Pleurotus ostreatus PLEOSDRAFT_155703 (Membrane-associated proteins in eicosanoid and glutathione metabolism)

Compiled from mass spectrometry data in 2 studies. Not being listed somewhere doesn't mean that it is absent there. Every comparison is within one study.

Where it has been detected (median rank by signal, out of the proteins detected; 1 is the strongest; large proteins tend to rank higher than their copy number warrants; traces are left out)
  cultured cells	no. 1500 of 3500 (2 studies, 830 to 2100)

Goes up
  Pleurotus ostreatus mycelium grown in submerged culture; xylose only vs glucose only as carbon source: 2.3x (n=2)
  Pleurotus ostreatus mycelium grown in submerged culture; 30% glucose/70% xylose vs glucose only as carbon source: 1.6x (n=2)